== Cer 17:1;O2/14:0 ==

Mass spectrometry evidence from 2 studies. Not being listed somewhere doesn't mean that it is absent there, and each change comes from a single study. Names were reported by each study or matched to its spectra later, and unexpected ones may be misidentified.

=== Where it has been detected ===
subcutaneous adipose tissue (Homo sapiens)	1 study
visceral adipose tissue (Homo sapiens)	1 study
bone (Homo sapiens)	1 study